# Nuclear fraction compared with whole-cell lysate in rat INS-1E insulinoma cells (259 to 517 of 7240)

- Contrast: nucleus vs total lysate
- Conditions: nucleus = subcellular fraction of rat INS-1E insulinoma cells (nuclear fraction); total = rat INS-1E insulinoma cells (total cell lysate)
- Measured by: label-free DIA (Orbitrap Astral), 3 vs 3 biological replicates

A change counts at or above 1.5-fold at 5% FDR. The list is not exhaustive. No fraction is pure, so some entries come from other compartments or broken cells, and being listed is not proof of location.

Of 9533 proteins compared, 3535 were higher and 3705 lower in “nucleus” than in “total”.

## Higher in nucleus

| gene name | description | fold change | replicates agreeing |
| --- | --- | --- | --- |
| Atad2 | ATPase family AAA domain-containing protein 2 | 15x | 3/3 |
| Ranbp2 | E3 SUMO-protein ligase RanBP2 | 15x | 3/3 |
| Ajm1 | Apical junction component 1 homolog | 15x | 3/3 |
| Nup214 | Nucleoporin 214 | 15x | 3/3 |
| Cactin | Splicing factor Cactin | 15x | 3/3 |
| Synpo2 | Synaptopodin-2 | 15x | 3/3 |
| Nefh | Neurofilament heavy chain | 15x | 3/3 |
| Sipa1l3 | Signal-induced proliferation-associated 1 like 3 | 14x | 3/3 |
| Smchd1 | Structural maintenance of chromosomes flexible hinge domain containing 1 | 14x | 3/3 |
| Sipa1l1 | Signal-induced proliferation-associated 1 like 1 | 14x | 3/3 |
| Nup153 | Nuclear pore complex protein Nup153 | 14x | 3/3 |
| Nup188 | Nucleoporin NUP188 | 14x | 3/3 |
| Nusap1 | Nucleolar and spindle associated protein 1 | 14x | 3/3 |
| Zfp263 | Zinc finger protein 263 | 14x | 3/3 |
| Senp7 | SUMO specific peptidase 7 | 14x | 3/3 |
| Noc3l | Nucleolar complex protein 3 homolog | 14x | 3/3 |
| Mafa | Transcription factor MafA | 14x | 3/3 |
| Tmem209 | Transmembrane protein 209 | 14x | 3/3 |
| Ndufb2 | NADH dehydrogenase [ubiquinone] 1 beta subcomplex subunit 2, mitochondrial | 14x | 3/3 |
| Zfp457 | Zinc finger protein 458 | 14x | 3/3 |
| Nup85 | Nuclear pore complex protein Nup85 | 14x | 3/3 |
| Cntn1 | Contactin-1 | 14x | 3/3 |
| Tinf2 | TERF1 interacting nuclear factor 2 | 14x | 3/3 |
| Utp14a | UTP14A small subunit processome component | 14x | 3/3 |
| Nefm | Neurofilament medium polypeptide | 14x | 3/3 |
| Pced1b | PC-esterase domain containing 1B | 14x | 3/3 |
| Plekha7 | Pleckstrin homology domain containing A7 | 14x | 3/3 |
| Ddx51 | ATP-dependent RNA helicase | 14x | 3/3 |
| Zfp605 | Zinc finger protein 605 | 14x | 3/3 |
| Senp2 | Sentrin-specific protease 2 | 14x | 3/3 |
| Cop1 | COP1, E3 ubiquitin ligase | 14x | 3/3 |
| Bclaf1 | Mitochondrial fission regulator 2 | 14x | 3/3 |
| Mtf2 | Metal-response element-binding transcription factor 2 | 14x | 3/3 |
| Mcm10 | Protein MCM10 homolog | 14x | 3/3 |
| Nol12 | Nucleolar protein 12 | 14x | 3/3 |
| Sybu | Syntabulin | 14x | 3/3 |
| Surf6 | Surfeit 6 | 14x | 3/3 |
| Mt-co1 | Cytochrome c oxidase subunit 1 | 14x | 3/3 |
| Scmh1 | SAM domain-containing protein | 14x | 3/3 |
| Dhx37 | DEAH-box helicase 37 | 13x | 3/3 |
| Zfp512 | Zinc finger protein 512 | 13x | 3/3 |
| Aaas | Aladin | 13x | 3/3 |
| Uhrf1 | E3 ubiquitin-protein ligase UHRF | 13x | 3/3 |
| Rbm14 | RNA-binding protein 14 | 13x | 3/3 |
| Adnp2 | ADNP homeobox 2 | 13x | 3/3 |
| Zbtb44 | Zinc finger and BTB domain-containing protein 44 | 13x | 3/3 |
| Cox5b | Cytochrome c oxidase subunit 5B, mitochondrial | 13x | 3/3 |
| Ccdc86 | Coiled-coil domain-containing protein 86 | 13x | 3/3 |
| Vdac3 | Non-selective voltage-gated ion channel VDAC3 | 13x | 3/3 |
| Akap17b | A kinase (PRKA) anchor protein 17B | 13x | 3/3 |
| Mcub | Calcium uniporter regulatory subunit MCUb | 13x | 3/3 |
| U2surp | U2 snRNP-associated SURP motif-containing protein | 13x | 3/3 |
| Cbx1 | Chromobox 1 | 13x | 3/3 |
| Ttc14 | Tetratricopeptide repeat domain 14 | 13x | 3/3 |
| Zfp212 | Zinc finger protein 212 | 13x | 3/3 |
| Nvl | Nuclear VCP-like | 13x | 3/3 |
| Urb1 | URB1 ribosome biogenesis homolog | 13x | 3/3 |
| Zfp62 | Zinc finger protein 62 | 13x | 3/3 |
| Paxbp1 | PAX3 and PAX7 binding protein 1 | 13x | 3/3 |
| Ablim3 | Actin binding LIM protein family, member 3 | 13x | 3/3 |
| Cenpb | Major centromere autoantigen B | 13x | 3/3 |
| Ylpm1 | YLP motif-containing protein 1 | 13x | 3/3 |
| Ccnq | Cyclin-Q | 13x | 3/3 |
| Pom121 | Nuclear envelope pore membrane protein POM 121 | 13x | 3/3 |
| Tasor | Transcription activation suppressor | 13x | 3/3 |
| Sugp2 | SURP and G patch domain containing 2 | 13x | 3/3 |
| Cep120 | Centrosomal protein of 120 kDa | 13x | 3/3 |
| Rbm17 | Splicing factor 45 | 13x | 3/3 |
| Thrap3 | Thyroid hormone receptor-associated protein 3 | 13x | 3/3 |
| Coro6 | Coronin | 13x | 3/3 |
| Tjp1 | Tight junction protein ZO-1 | 13x | 3/3 |
| Trim39 | E3 ubiquitin-protein ligase TRIM39 | 13x | 3/3 |
| Hp1bp3 | Heterochromatin protein 1-binding protein 3 | 13x | 3/3 |
| Ahdc1 | AT hook, DNA binding motif, containing 1 | 13x | 3/3 |
| Tmem201 | Transmembrane protein 201 | 12x | 3/3 |
| Prpf38a | Pre-mRNA-splicing factor 38B | 12x | 3/3 |
| Clk2 | dual-specificity kinase | 12x | 3/3 |
| Eml3 | Echinoderm microtubule-associated protein-like 3 | 12x | 3/3 |
| Brpf1 | Bromodomain and PHD finger containing, 1 | 12x | 3/3 |
| Adnp | Activity-dependent neuroprotector homeobox protein | 12x | 3/3 |
| Nup93 | Nuclear pore complex protein Nup93 | 12x | 3/3 |
| Wdr89 | WD repeat-containing protein 89 | 12x | 3/3 |
| Mt-co2 | Cytochrome c oxidase subunit 2 | 12x | 3/3 |
| Wdr33 | WD repeat domain 33 | 12x | 3/3 |
| Terf1 | Telomeric repeat-binding factor | 12x | 3/3 |
| Cbx5 | Cbx5 protein | 12x | 3/3 |

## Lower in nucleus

| symbol | protein name | fold change | replicates agreeing |
| --- | --- | --- | --- |
| AABR07025010.1 | glyceraldehyde-3-phosphate dehydrogenase (phosphorylating) | 35x | 3/3 |
| Adk | Adenosine kinase | 35x | 3/3 |
| Gstm1 | Glutathione S-transferase Mu 1 | 35x | 3/3 |
| Crybb3 | Beta-crystallin B3 | 35x | 2/2 |
| Gpd1 | Glycerol-3-phosphate dehydrogenase [NAD(+)], cytoplasmic | 35x | 3/3 |
| Pnp | Purine nucleoside phosphorylase | 35x | 3/3 |
| Pbld2 | Phenazine biosynthesis-like protein domain containing 2 | 35x | 3/3 |
| Rnh1 | Ribonuclease inhibitor | 35x | 3/3 |
| Gapdh | Glyceraldehyde-3-phosphate dehydrogenase | 35x | 3/3 |
| Tbcb | Tubulin-folding cofactor B | 35x | 3/3 |
| Tagln2 | Transgelin-2 | 34x | 3/3 |
| Enoph1 | Enolase-phosphatase E1 | 34x | 3/3 |
| Nudt11 | Diphosphoinositol polyphosphate phosphohydrolase 3-alpha | 34x | 3/3 |
| Otub1 | Ubiquitin thioesterase OTUB1 | 34x | 3/3 |
| Acp1 | Low molecular weight phosphotyrosine protein phosphatase | 34x | 3/3 |
| Me1 | NADP-dependent malic enzyme | 34x | 3/3 |
| Masp2 | MBL associated serine protease 2 | 34x | 3/3 |
| Sord | Sorbitol dehydrogenase | 34x | 3/3 |
| Pitpna | Phosphatidylinositol transfer protein alpha isoform | 34x | 3/3 |
| Asrgl1 | Isoaspartyl peptidase/L-asparaginase | 34x | 2/2 |
| Idh1 | Isocitrate dehydrogenase [NADP] cytoplasmic | 34x | 3/3 |
| Ranbp1 | RAN binding protein 1 | 34x | 3/3 |
| Gstt2 | Glutathione S-transferase theta-2 | 34x | 2/2 |
| Pkm | Pyruvate kinase PKM | 33x | 3/3 |
| Hint1 | Adenosine 5'-monophosphoramidase HINT1 | 33x | 3/3 |
| Gmds | GDP-mannose 4,6 dehydratase | 33x | 3/3 |
| Psme1 | Proteasome activator complex subunit 1 | 33x | 3/3 |
| Psme2 | Proteasome activator complex subunit 2 | 33x | 3/3 |
| Umps | Uridine 5'-monophosphate synthase | 33x | 3/3 |
| Akr1e2 | 1,5-anhydro-D-fructose reductase | 33x | 3/3 |
| Ptpa | Serine/threonine-protein phosphatase 2A activator | 33x | 3/3 |
| Arg1 | Arginase-1 | 33x | 3/3 |
| Psph | Phosphoserine phosphatase | 32x | 3/3 |
| Sars1 | Serine--tRNA ligase, cytoplasmic | 32x | 3/3 |
| Bkgd | Ester hydrolase C11orf54 homolog | 32x | 3/3 |
| Park7 | Parkinson disease protein 7 homolog | 32x | 3/3 |
| Eno3 | Beta-enolase | 32x | 3/3 |
| Pafah1b2 | Platelet-activating factor acetylhydrolase IB subunit alpha2 | 32x | 3/3 |
| Ube2k | Ubiquitin-conjugating enzyme E2 K | 31x | 3/3 |
| Gnpda1 | Glucosamine-6-phosphate isomerase | 31x | 3/3 |
| Uchl1 | Ubiquitin carboxyl-terminal hydrolase isozyme L1 | 31x | 3/3 |
| Dcps | m7GpppX diphosphatase | 31x | 3/3 |
| Pklr | Pyruvate kinase PKLR | 31x | 3/3 |
| Rnpep | Aminopeptidase B | 31x | 3/3 |
| Iah1 | Isoamyl acetate-hydrolyzing esterase 1 homolog | 31x | 3/3 |
| Xpnpep1 | X-prolyl aminopeptidase 1 | 31x | 3/3 |
| Prep | Prolyl endopeptidase | 31x | 3/3 |
| Ube2n | Ubiquitin-conjugating enzyme E2 N | 31x | 3/3 |
| Ca8 | Carbonic anhydrase-related protein | 30x | 3/3 |
| Tpt1 | Translationally-controlled tumor protein | 30x | 3/3 |
| Ube2m | Charged multivesicular body protein 2A | 30x | 3/3 |
| Anxa4 | Annexin | 30x | 3/3 |
| Got1 | Aspartate aminotransferase, cytoplasmic | 30x | 3/3 |
| Txndc17 | Thioredoxin domain-containing protein 17 | 29x | 3/3 |
| Uba2 | SUMO-activating enzyme subunit 2 | 29x | 3/3 |
| Thop1 | Thimet oligopeptidase | 29x | 3/3 |
| Glrx3 | PKC-interacting cousin of thioredoxin | 29x | 3/3 |
| Ggct | gamma-glutamylcyclotransferase | 29x | 3/3 |
| Pgd | 6-phosphogluconate dehydrogenase, decarboxylating | 29x | 3/3 |
| Ppia | Peptidyl-prolyl cis-trans isomerase A | 29x | 3/3 |
| Acyp2 | Acylphosphatase-2 | 29x | 3/3 |
| Pitpnb | Phosphatidylinositol transfer protein beta isoform | 28x | 3/3 |
| Aarsd1 | Alanyl-tRNA editing protein Aarsd1 | 28x | 3/3 |
| Aacs | Acetoacetyl-CoA synthetase | 28x | 3/3 |
| Blvrb | Flavin reductase (NADPH) | 28x | 3/3 |
| Glod4 | Glyoxalase domain-containing protein 4 | 28x | 3/3 |
| Acot7 | Cytosolic acyl coenzyme A thioester hydrolase | 28x | 3/3 |
| Blvra | Biliverdin reductase A | 28x | 3/3 |
| Nampt | Nicotinamide phosphoribosyltransferase | 28x | 3/3 |
| Spr | Sepiapterin reductase | 28x | 3/3 |
| Gars1 | Glycine--tRNA ligase | 28x | 3/3 |
| Gart | Trifunctional purine biosynthetic protein adenosine-3 | 28x | 3/3 |
| C1h11orf58 | Small acidic protein | 28x | 3/3 |
| Ckb | Creatine kinase B-type | 27x | 3/3 |
| Mpi | Mannose-6-phosphate isomerase | 27x | 2/2 |
| Ldhb | L-lactate dehydrogenase B chain | 27x | 3/3 |
| Tbcd | Tubulin-specific chaperone D | 27x | 3/3 |
| Asns | Asparagine synthetase [glutamine-hydrolyzing] | 27x | 3/3 |
| Adsl | Adenylosuccinate lyase | 27x | 3/3 |
| Gnpda2 | Glucosamine-6-phosphate deaminase 2 | 27x | 3/3 |
| Esd | S-formylglutathione hydrolase | 27x | 3/3 |
| Nudt2 | Bis(5'-nucleosyl)-tetraphosphatase [asymmetrical] | 27x | 3/3 |
| Ube2v1l1 | Ubiquitin conjugating enzyme E2 V1 | 27x | 3/3 |
| Ugp2 | UTP--glucose-1-phosphate uridylyltransferase | 27x | 3/3 |
| Urod | Uroporphyrinogen decarboxylase | 26x | 3/3 |
| Chordc1 | Cysteine and histidine-rich domain-containing protein 1 | 26x | 3/3 |

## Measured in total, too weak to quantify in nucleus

| gene | description | replicates detected |
| --- | --- | --- |
| Tarbp1 | TAR (HIV-1) RNA binding protein 1 | 3/3 |
| Alkbh6 | Probable RNA/DNA demethylase ALKBH6 | 3/3 |
| Parp10 | Poly [ADP-ribose] polymerase | 3/3 |
| Hyi | Putative hydroxypyruvate isomerase | 3/3 |
| Mettl6 | tRNA N(3)-cytidine methyltransferase METTL6 | 3/3 |
| Dnajc24 | DnaJ homolog subfamily C member 24 | 3/3 |
| Khk | Ketohexokinase | 3/3 |
| Dph7 | Diphthine methyltransferase | 3/3 |
| Ogfod2 | 2-oxoglutarate and iron-dependent oxygenase domain containing 2 | 3/3 |
| Faim | Fas apoptotic inhibitory molecule 1 | 3/3 |
| Xylb | Xylulose kinase | 3/3 |
| Nadsyn1 | Glutamine-dependent NAD(+) synthetase | 3/3 |
| Nmrk1 | Nicotinamide riboside kinase 1 | 3/3 |
| Nat1 | Arylamine N-acetyltransferase 1 | 3/3 |
| Pfkfb4 | 6-phosphofructo-2-kinase/fructose-2,6-bisphosphatase 4 | 3/3 |
| Hdac8 | Histone deacetylase 8 | 3/3 |
| Fbxo9 | F-box only protein | 3/3 |
| Sec14l2 | SEC14-like protein 2 | 3/3 |
| Dgkq | Diacylglycerol kinase theta | 3/3 |
| Spata20 | Spermatogenesis-associated protein 20 | 3/3 |
| Usp25 | Ubiquitin carboxyl-terminal hydrolase 25 | 3/3 |
| Tatdn1 | Deoxyribonuclease TATDN1 | 3/3 |
| Nat9 | Alpha/beta-tubulin-N-acetyltransferase 9 | 3/3 |
| Brf2 | Transcription factor IIIB 50 kDa subunit | 3/3 |
| Sh3rf1 | E3 ubiquitin-protein ligase SH3RF1 | 3/3 |
| Eif5a2 | Eukaryotic translation initiation factor 5A | 3/3 |
| Fbxw2 | F-box/WD repeat-containing protein 2 | 3/3 |
| Ndor1 | NADPH-dependent diflavin oxidoreductase 1 | 3/3 |
| Fbxw17 | F-box and WD-40 domain protein 17 | 3/3 |
| Senp8 | Sentrin-specific protease 8 | 3/3 |
| Ube2l6 | Ubiquitin/ISG15-conjugating enzyme E2 L6 | 3/3 |
| Dph5 | diphthine methyl ester synthase | 3/3 |
| Adat2 | Adenosine deaminase, tRNA-specific 2 | 3/3 |
| Aldh1a7 | Aldehyde dehydrogenase, cytosolic 1 | 3/3 |
| Pyroxd1 | Pyridine nucleotide-disulfide oxidoreductase domain-containing protein 1 | 3/3 |
| Wsb1 | WD repeat and SOCS box-containing protein 1 | 3/3 |
| Fem1c | Protein fem-1 homolog C | 3/3 |
| Selenow | Selenoprotein W | 3/3 |
| Camkmt | Calmodulin-lysine N-methyltransferase | 3/3 |
| Tpk1 | Thiamine pyrophosphokinase | 3/3 |
| Csad | Cysteine sulfinic acid decarboxylase | 3/3 |
| Dtd2 | D-aminoacyl-tRNA deacylase 2 | 3/3 |
| Dll1 | Delta-like protein 1 | 3/3 |
| Micall1 | MICAL-like protein 1 | 3/3 |
| Zfand1 | AN1-type zinc finger protein 1 | 3/3 |
| Inpp4b | phosphatidylinositol-3,4-bisphosphate 4-phosphatase | 3/3 |
| Btg1 | Protein BTG1 | 3/3 |
| Lacc1 | Laccase domain containing 1 | 3/3 |
| Yod1 | Ubiquitin thioesterase OTU1 | 3/3 |
| Mmd | Monocyte to macrophage differentiation-associated | 3/3 |
| Pcp4l1 | Purkinje cell protein 4-like 1 | 3/3 |
| Maml1 | Mastermind-like transcriptional coactivator 1 | 3/3 |
| Mapk11 | mitogen-activated protein kinase | 3/3 |
| Ufsp1 | UFM1-specific peptidase 1 | 3/3 |
| Rsph1 | Radial spoke head 1 homolog | 3/3 |
| Usp38 | ubiquitinyl hydrolase 1 | 3/3 |
| Ccdc117 | Coiled-coil domain-containing protein 117 | 3/3 |
| Mettl22 | Methyltransferase 22, Kin17 lysine | 3/3 |
| Tsc22d2 | TSC22 domain family, member 2 | 3/3 |
| Gpcpd1 | Glycerophosphocholine phosphodiesterase GPCPD1 | 3/3 |
| Gtdc1 | tRNA-queuosine alpha-mannosyltransferase | 3/3 |
| Adprm | ADP-ribose/CDP-alcohol diphosphatase, manganese-dependent | 3/3 |
| Trim65 | E3 ubiquitin-protein ligase TRIM65 | 3/3 |
| Cryba2 | Beta-crystallin A2 | 3/3 |
| Gsta4 | Glutathione S-transferase alpha-4 | 3/3 |
| Eif1ad | Probable RNA-binding protein EIF1AD | 3/3 |
| Cab39l | Calcium binding protein 39-like | 3/3 |
| Svbp | Small vasohibin-binding protein | 3/3 |
| Ptges3l | Prostaglandin E synthase 3 like | 3/3 |
| Crppa | D-ribitol-5-phosphate cytidylyltransferase | 3/3 |
| Aplf | Aprataxin and PNK-like factor | 3/3 |
| Trip10 | Cdc42-interacting protein 4 | 3/3 |
| Hdac7 | Histone deacetylase | 3/3 |
| Ilrun | Protein ILRUN | 3/3 |
| Lrrc20 | Leucine rich repeat containing 20 | 3/3 |
| Ctu1 | Cytoplasmic tRNA 2-thiolation protein 1 | 3/3 |
| Dus4l | tRNA-dihydrouridine synthase | 3/3 |
| Phkb | Phosphorylase b kinase regulatory subunit | 3/3 |
| Gins4 | DNA replication complex GINS protein SLD5 | 3/3 |
| Gamt | Guanidinoacetate N-methyltransferase | 3/3 |
| Fggy | FGGY carbohydrate kinase domain containing | 3/3 |
| Trmt13 | tRNA:m(4)X modification enzyme TRM13 | 3/3 |
| Fkbp1b | Peptidyl-prolyl cis-trans isomerase FKBP1B | 3/3 |
| Mettl25b | Methyltransferase-like protein 25B | 3/3 |
| Serf2 | Small EDRK-rich factor 2 | 3/3 |
| Sat2 | Spermidine/spermine N1-acetyltransferase family member 2 | 3/3 |
| Crip1 | Cysteine-rich protein 1 | 3/3 |